== Zymomonas mobilis Large ribosomal subunit protein bL17 (rplQ) ==

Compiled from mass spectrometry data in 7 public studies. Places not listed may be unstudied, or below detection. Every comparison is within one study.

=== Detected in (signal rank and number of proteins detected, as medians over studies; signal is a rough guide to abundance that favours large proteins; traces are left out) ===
  cultured cells	no. 62 of 1500 (7 studies, 51 to 170)

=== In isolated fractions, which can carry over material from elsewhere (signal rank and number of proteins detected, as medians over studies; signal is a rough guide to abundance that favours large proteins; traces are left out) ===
  cultured cells, culture medium	no. 220 of 1200 (1 study)

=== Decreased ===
  cell pellets of Zymomonas mobilis ZM4 expressing Caulobacter crescentus glycosyl hydrolase GH3 | cellobiose-adapted growth vs glucose growth | 1.8-fold (n=3)